== CMBL – Carboxymethylenebutenolidase homolog in Homo sapiens [Q96DG6] (entries 1 to 272 of 818) ==

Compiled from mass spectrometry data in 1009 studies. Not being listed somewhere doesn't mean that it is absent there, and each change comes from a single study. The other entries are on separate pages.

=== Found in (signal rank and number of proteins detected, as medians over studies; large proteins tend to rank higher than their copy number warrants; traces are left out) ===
  mammary xenograft tumor (Homo sapiens with Mus musculus) | rank 120 of 8100 (1 study)
  primary hepatocytes | rank 140 of 4900 (3 studies, 110 to 170)
  jejunal enterocytes | rank 170 of 6200 (1 study)
  jejunal mucosa | rank 210 of 6400 (1 study)
  type 2 skeletal muscle fibers | rank 120 of 1900 (1 study)
  kidney cortex | rank 200 of 4600 (2 studies, 190 to 210)
  liver | rank 220 of 4700 (21 studies, middle half 180 to 340)
  kidney | rank 170 of 2700 (10 studies, middle half 130 to 430)
  telencephalic organoids | rank 280 of 5900 (1 study)
  colon goblet cells | rank 300 of 6800 (1 study)
  bile | rank 160 of 2000 (2 studies, 160 to 170)
  hepatocytes | rank 220 of 3500 (7 studies, 110 to 580)
  kidney tubulointerstitium | rank 330 of 6800 (1 study)
  skeletal muscle | rank 220 of 2100 (17 studies, middle half 200 to 280)
  kidney tubules | rank 360 of 5000 (1 study)
  soleus muscle | rank 360 of 4700 (2 studies, 170 to 540)
  type 1 skeletal muscle fibers | rank 230 of 1900 (1 study)
  endothelial colony forming cells | rank 480 of 8300 (1 study)
  interventricular septum | rank 410 of 5400 (1 study)
  VCaP cells | rank 440 of 6300 (2 studies, 440 to 450)
  blood | rank 270 of 2200 (2 studies, 200 to 340)
  hepatocyte spheroids | rank 340 of 3200 (3 studies, 260 to 470)
  differentiated neurons | rank 340 of 3200 (1 study)
  BT-474 cells | rank 470 of 5800 (4 studies, 290 to 1000)
  iPSC-derived astrocytes (Homo sapiens with JC polyomavirus) | rank 530 of 7600 (1 study)
  muscle-tendon tissue | rank 340 of 3000 (1 study)
  K562 cells | rank 470 of 5900 (24 studies, middle half 360 to 680)
  RMG-1 cells | rank 330 of 2500 (1 study)
  HepaRG cells | rank 310 of 2200 (3 studies, 130 to 410)
  MAST109 cells | rank 630 of 8700 (1 study)
  liver spheroids | rank 420 of 3700 (2 studies, 340 to 500)
  patient-derived tumoroids | rank 560 of 6600 (1 study)
  Mast97 cells | rank 660 of 8700 (1 study)
  KCNR cells | rank 660 of 8700 (1 study)
  Merkel cell carcinoma xenograft tumor (Homo sapiens with Mus musculus) | rank 740 of 11000 (1 study)
  skeletal muscle fibers | rank 350 of 2200 (7 studies, 180 to 490)
  left ventricle myocardium | rank 390 of 2700 (2 studies, 340 to 440)
  cultured adipocytes | rank 580 of 6000 (1 study)
  SW1463 cells | rank 710 of 8600 (1 study)
  colon mucosa | rank 470 of 3700 (4 studies, 380 to 520)
  HEL cells | rank 580 of 5500 (1 study)
  SGBS preadipocytes | rank 400 of 2600 (1 study)
  H460 cells | rank 640 of 6500 (1 study)
  LS180 cells | rank 860 of 11000 (1 study)
  glomeruli | rank 520 of 4000 (2 studies, 490 to 560)
  transplanted colon organoids | rank 580 of 4700 (1 study)
  PC-3 cells | rank 670 of 6400 (9 studies, middle half 500 to 1000)
  BT40 cells | rank 580 of 4600 (1 study)
  H1944 cells | rank 440 of 2700 (1 study)
  rectal cancer | rank 550 of 4000 (1 study)
  metastatic pancreatic ductal adenocarcinoma tumor | rank 730 of 7000 (1 study)
  exocrine pancreas | rank 670 of 5800 (2 studies, 530 to 810)
  Caki-2 cells | rank 400 of 2100 (2 studies, 310 to 500)
  Flp-In 293 cells | rank 780 of 7700 (1 study)
  heart | rank 580 of 4200 (3 studies, 580 to 1000)
  HEK293 Flp-In cells | rank 830 of 8400 (1 study)
  terminal ileum | rank 350 of 1500 (1 study)
  H441 cells | rank 790 of 7600 (3 studies, 730 to 1300)
  H4 neuroglioma cells | rank 540 of 3500 (1 study)
  tubulointerstitium | rank 330 of 1300 (1 study)
  pancreatic neuroendocrine neoplasm | rank 780 of 7000 (1 study)
  AsPC-1 cells | rank 590 of 4000 (3 studies, 390 to 720)
  semen | rank 400 of 1800 (1 study)
  myocardium | rank 510 of 2800 (1 study)
  ascending colon | rank 460 of 2300 (1 study)
  cardiac endothelial cells | rank 900 of 8400 (1 study)
  podocytes | rank 510 of 2700 (2 studies, 480 to 540)
  MFM223 and MDA-MB-231 cells | rank 820 of 6900 (1 study)
  CA1 region of hippocampus | rank 740 of 5300 (1 study)
  left ventricle | rank 720 of 5000 (5 studies, 520 to 790)
  Ewing sarcoma xenograft tumors (Homo sapiens with Mus musculus) | rank 760 of 5600 (1 study)
  iPSC-derived retinal pigment epithelium | rank 890 of 7600 (1 study)
  Huh1 cells | rank 790 of 5900 (2 studies, 560 to 1000)
  ileal surface epithelium | rank 340 of 1100 (1 study)
  colon | rank 680 of 4300 (8 studies, middle half 520 to 850)
  ileum | rank 620 of 3500 (1 study)
  left atrium | rank 760 of 5300 (1 study)
  entorhinal cortex | rank 730 of 4800 (1 study)
  pericytes | rank 840 of 6500 (1 study)
  intestine | rank 490 of 2200 (1 study)
  brain organoids (Homo sapiens with Oropouche virus) | rank 770 of 5200 (1 study)
  right atrium | rank 770 of 5200 (2 studies, 730 to 810)
  A-498 cells | rank 780 of 5300 (2 studies, 650 to 910)
  kidney endothelial cells | rank 990 of 8500 (1 study)
  red blood cells | rank 320 of 840 (3 studies, 300 to 420)
  double-positive cells | rank 830 of 5800 (1 study)
  HEK293A cells | rank 730 of 4400 (1 study)
  hematopoietic stem cells | rank 650 of 3500 (1 study)
  KM12L4a cells | rank 840 of 5600 (1 study)
  MEG-01 cells | rank 970 of 7300 (2 studies, 940 to 1000)
  CaOV3 cells | rank 820 of 5000 (1 study)
  LNCaP AI cells | rank 950 of 6700 (1 study)
  synovial membrane | rank 970 of 7000 (1 study)
  lung endothelial cells | rank 1100 of 8500 (1 study)
  H1792 cells | rank 640 of 2900 (1 study)
  intestinal epithelial cell monolayers | rank 900 of 5500 (1 study)
  pancreatic islets | rank 850 of 4700 (3 studies, 640 to 890)
  SiHa cells (Homo sapiens with Human papillomavirus type 16) | rank 780 of 3900 (1 study)
  mesangial cells | rank 1000 of 6800 (1 study)
  blood outgrowth endothelial cells | rank 1100 of 8300 (1 study)
  right ventricle myocardium | rank 640 of 2600 (1 study)
  olfactory bulb | rank 710 of 3000 (2 studies, 590 to 820)
  SET-2 cells | rank 990 of 5900 (1 study)
  143B cells | rank 870 of 4500 (1 study)
  meningioma | rank 420 of 1100 (3 studies, 240 to 480)
  LGG275 astrocytoma cells | rank 940 of 5300 (1 study)
  pancreas | rank 880 of 4500 (5 studies, 310 to 920)
  MRC-5 cells (Homo sapiens with Simian adenovirus Y25 with Severe acute respiratory syndrome coronavirus 2) | rank 1000 of 5900 (1 study)
  glomerulus | rank 570 of 1800 (4 studies, 450 to 970)
  Ishikawa cells | rank 980 of 5400 (2 studies, 730 to 1200)
  kidney tubular epithelial cells | rank 1300 of 9200 (1 study)
  LNCaP cells | rank 960 of 5000 (8 studies, middle half 420 to 1100)
  mobilized peripheral blood CD34+ cells | rank 1200 of 8300 (1 study)
  skeletal muscle interstitial fluid | rank 270 of 380 (1 study)
  pericytes (Homo sapiens with Human immunodeficiency virus 1 with Severe acute respiratory syndrome coronavirus 2) | rank 1100 of 6500 (1 study)
  liver endothelial cells | rank 1300 of 8400 (1 study)
  jejunal enteroids | rank 1100 of 6700 (1 study)
  heart left ventricle | rank 770 of 3100 (5 studies, 400 to 1700)
  sperm | rank 940 of 4500 (6 studies, 670 to 1100)
  mammary epithelial and breast cancer cell lines | rank 920 of 4300 (1 study)
  seminal plasma | rank 390 of 780 (1 study)
  UT-7 cells | rank 1100 of 5900 (1 study)
  GSC456 glioblastoma stem cells | rank 1200 of 7000 (1 study)
  LS174T cells | rank 980 of 4700 (2 studies, 890 to 1100)
  CHP-212 cells | rank 620 of 1900 (1 study)
  PSN1 cells | rank 1300 of 8900 (1 study)
  intestinal organoid monolayers (Homo sapiens with microbial community) | rank 1100 of 6300 (1 study)
  infrarenal aorta | rank 690 of 2300 (1 study)
  duodenum | rank 530 of 1300 (2 studies, 260 to 800)
  ovary | rank 880 of 3600 (2 studies, 500 to 1300)
  EA.hy926 cells | rank 1300 of 7900 (2 studies, 1200 to 1400)
  MDA-MB-415 cells | rank 930 of 4000 (1 study)
  articular chondrocytes | rank 1300 of 7200 (1 study)
  adrenal gland | rank 1200 of 6300 (3 studies, 780 to 1300)
  iPSC-derived dopaminergic neurons | rank 1400 of 8800 (1 study)
  meninges | rank 810 of 2800 (2 studies, 630 to 990)
  coronary artery smooth muscle cells | rank 980 of 4000 (1 study)
  GP2d cells | rank 1200 of 6200 (1 study)
  iPSC-derived neuronal cells | rank 1300 of 7600 (1 study)
  colon cancer cells | rank 1200 of 6100 (1 study)
  iPSC-derived midbrain dopaminergic neurons | rank 1300 of 6800 (2 studies, 610 to 2000)
  trophectoderm-like cells | rank 1500 of 8600 (1 study)
  HEK293 cells | rank 1200 of 6000 (42 studies, middle half 1000 to 2100)
  reticulocytes | rank 540 of 1200 (1 study)
  left atrial appendage | rank 740 of 2200 (1 study)
  MCF7 and T47D cells | rank 1400 of 7400 (1 study)
  midbrain organoids | rank 1300 of 6300 (1 study)
  esophagus | rank 1200 of 5800 (3 studies, 1100 to 2400)
  brain | rank 1100 of 4900 (4 studies, 570 to 1800)
  perirhinal cortex | rank 1100 of 4900 (1 study)
  HT-29 cells | rank 1400 of 7500 (5 studies, 680 to 2300)
  PC-3 and PC-3M cells | rank 820 of 2600 (1 study)
  choroid plexus organoids | rank 1300 of 6300 (1 study)
  urine | rank 750 of 2100 (6 studies, 480 to 1700)
  exocrine pancreas parenchyma | rank 810 of 2500 (1 study)
  neurons | rank 1300 of 5800 (1 study)
  22Rv1 cells | rank 1200 of 5200 (7 studies, 920 to 3100)
  bronchoalveolar lavage fluid | rank 720 of 1800 (1 study)
  prostate cancer organoids | rank 1400 of 7100 (1 study)
  synovial fibroblasts | rank 1300 of 6000 (1 study)
  pericytes (Homo sapiens with Severe acute respiratory syndrome coronavirus 2) | rank 1400 of 6500 (1 study)
  imBMEP-A cells | rank 1000 of 3500 (1 study)
  HAP1 cells | rank 1400 of 7000 (12 studies, middle half 1100 to 1700)
  NB1 cells | rank 1600 of 8300 (2 studies, 1100 to 2000)
  liver metastasis | rank 1400 of 7000 (1 study)
  neural progenitor cells | rank 1300 of 5700 (5 studies, 360 to 3400)
  frontal cortex | rank 1000 of 3700 (5 studies, 540 to 2200)
  BxPC-3 cells | rank 1000 of 3400 (2 studies)
  MCF-7 cells | rank 1200 of 4600 (29 studies, middle half 970 to 1500)
  DU145 cells | rank 1400 of 6200 (2 studies, 1100 to 1600)
  SK-OV-3 cells | rank 1200 of 4800 (3 studies, 1100 to 2200)
  aortic endothelial cells | rank 1400 of 6100 (2 studies, 1200 to 1500)
  enteroids | rank 1400 of 6300 (1 study)
  OECM-1 cells | rank 1400 of 6700 (1 study)
  NCI-H838 cells | rank 990 of 3100 (1 study)
  WM239A cells | rank 1500 of 7200 (1 study)
  colon organoids | rank 1000 of 3300 (3 studies, 850 to 1300)
  glioblastoma cells | rank 1500 of 6800 (4 studies, 1300 to 1800)
  right atrial appendage | rank 1100 of 3900 (1 study)
  brown adipocytes | rank 980 of 3100 (1 study)
  Panc-1 cells | rank 1400 of 5900 (7 studies, 580 to 1800)
  cervical squamous cell carcinoma cells | rank 1400 of 6300 (1 study)
  ACH-3P cells | rank 900 of 2600 (1 study)
  MCF10A cells | rank 1300 of 5600 (9 studies, middle half 910 to 1600)
  KM12SM cells | rank 1500 of 6700 (1 study)
  visceral adipose tissue | rank 850 of 2300 (3 studies, 630 to 1300)
  QBI-293 cells | rank 1500 of 7000 (1 study)
  SUM159PT cells | rank 1400 of 5600 (5 studies, 690 to 4100)
  colon submucosa/wall | rank 1000 of 3000 (1 study)
  SNU-C5 cells (Homo sapiens with Escherichia coli) | rank 1800 of 9100 (1 study)
  T24 cells | rank 1600 of 7700 (2 studies, 1100 to 2100)
  NCI-H292 cells | rank 830 of 2000 (1 study)
  melanoma | rank 1600 of 7300 (3 studies, 670 to 2900)
  ME-1 cells | rank 1400 of 5800 (1 study)
  cartilage chondrocytes | rank 1000 of 3100 (1 study)
  medulloblastoma | rank 1600 of 7700 (2 studies, 1400 to 1800)
  appendix | rank 830 of 2000 (1 study)
  HCT116 cells | rank 1400 of 5300 (33 studies, middle half 1100 to 1700)
  leukemic stem/progenitor cells | rank 1700 of 7800 (1 study)
  colorectal tumor | rank 1200 of 4000 (5 studies, 840 to 1900)
  brain endothelial cells | rank 1700 of 8500 (1 study)
  thrombus | rank 910 of 2300 (1 study)
  A2780 cells | rank 1500 of 6100 (4 studies, 700 to 3500)
  HPAC cells | rank 1500 of 6100 (1 study)
  colorectal adenoma | rank 1400 of 5200 (2 studies, 1000 to 1700)
  substantia nigra | rank 1400 of 5000 (2 studies)
  HCT-15 cells | rank 1500 of 5900 (2 studies, 1200 to 1800)
  HFFF2 cells | rank 1600 of 6700 (1 study)
  dentate gyrus | rank 1300 of 4900 (1 study)
  OV81.2 cells | rank 1600 of 7200 (1 study)
  colorectal cancer organoids | rank 1500 of 6200 (3 studies, 420 to 1900)
  femoral artery | rank 1200 of 3600 (1 study)
  NCI-H1975 cells | rank 1400 of 5500 (2 studies, 1300 to 1600)
  prostate | rank 980 of 2500 (3 studies, 600 to 1300)
  SNU-C5 cells | rank 1700 of 8000 (1 study)
  SKOV3-IP1 cells | rank 1500 of 6300 (1 study)
  medulla oblongata | rank 1100 of 2900 (1 study)
  proximal colon | rank 770 of 1600 (1 study)
  adipocytes | rank 1200 of 3700 (2 studies)
  U-87 MG cells | rank 1400 of 4900 (2 studies, 850 to 1900)
  neuroepithelial stem cells | rank 1100 of 3200 (1 study)
  NCI-H1568 cells | rank 1700 of 7200 (1 study)
  QH cells | rank 1200 of 3500 (1 study)
  pancreatic tumor | rank 1400 of 5100 (4 studies, 960 to 1700)
  skeletal muscle myotubes | rank 1200 of 3400 (2 studies, 920 to 1400)
  SW48 cells | rank 1200 of 3400 (1 study)
  iPSC-derived astrocytes | rank 1700 of 6900 (3 studies, 920 to 2400)
  lung tumor | rank 1600 of 6600 (3 studies, 1300 to 1700)
  medulloblastoma tumor | rank 1900 of 8300 (1 study)
  HCCLM3 cells | rank 1600 of 5800 (1 study)
  SK-MEL-28 cells | rank 2100 of 11000 (1 study)
  breast | rank 1600 of 5900 (3 studies, 1600 to 1900)
  cancer cell lines | rank 1700 of 6900 (2 studies, 1000 to 2400)
  subcutaneous adipose tissue | rank 1100 of 3100 (4 studies, 670 to 1400)
  thoracic aorta | rank 1700 of 6800 (1 study)
  TT cells | rank 1900 of 8100 (1 study)
  skin-derived mast cells | rank 1300 of 4100 (1 study)
  peripheral blood leukocytes | rank 1300 of 4100 (1 study)
  breast tumor | rank 1300 of 3900 (6 studies, 1000 to 1800)
  cerebral organoids | rank 1600 of 5700 (8 studies, middle half 900 to 1800)
  differentiated neural progenitor cells | rank 1600 of 5900 (1 study)
  H1299 cells | rank 1800 of 7300 (3 studies, 550 to 1800)
  cerebral cortex | rank 1600 of 5500 (5 studies, 790 to 1700)
  white matter | rank 1300 of 3600 (3 studies, 1200 to 2000)
  ovarian clear cell carcinoma cells | rank 1700 of 6100 (1 study)
  glioma stem cells | rank 2000 of 8500 (2 studies, 1100 to 2900)
  prostate tumor orthograft (Homo sapiens with Mus musculus) | rank 1200 of 3000 (1 study)
  UM-UC-3 cells | rank 1400 of 4100 (2 studies, 1200 to 1600)
  LM3 cells | rank 1600 of 5300 (1 study)
  HD-MB03 cells | rank 1500 of 4300 (2 studies, 1100 to 1800)
  dermal fibroblasts | rank 1700 of 5800 (6 studies, 890 to 3900)
  KGN cells | rank 1400 of 4100 (3 studies, 1300 to 1700)
  NCI-H2030 cells | rank 1700 of 5600 (2 studies)
  pelvis | rank 1600 of 5400 (1 study)
  ACHN cells | rank 1300 of 3400 (1 study)
  iPSC-derived neural cells | rank 2000 of 8300 (1 study)
  MIA PaCa-2 cells | rank 1700 of 6100 (9 studies, middle half 1400 to 2200)
  skull bone marrow | rank 1500 of 4300 (1 study)
  placenta barrier model | rank 1900 of 7000 (1 study)
  outer annulus fibrosus | rank 880 of 1500 (1 study)
  HFFF-TERT fibroblasts (Homo sapiens with human cytomegalovirus) | rank 1700 of 5800 (1 study)
  BLM cells | rank 2000 of 7700 (1 study)
  lung | rank 1700 of 5300 (6 studies, 980 to 2200)
  prefrontal cortex | rank 1600 of 5100 (2 studies, 840 to 2400)
  T-REx-293 cells | rank 1900 of 7100 (2 studies, 1600 to 2300)
  HepG2 cells | rank 1900 of 6700 (17 studies, middle half 1600 to 2000)
  pancreatic tumor epithelium | rank 1300 of 3200 (1 study)
  GAMG cells | rank 1900 of 7000 (2 studies, 1700 to 2100)
  brainstem | rank 1500 of 4000 (1 study)
  A549 cells (Homo sapiens with Simian adenovirus Y25 with Severe acute respiratory syndrome coronavirus 2) | rank 1800 of 6400 (1 study)
  pancreatic cancer cell lines | rank 1400 of 3500 (1 study)
  premotor cortex | rank 1400 of 3700 (1 study)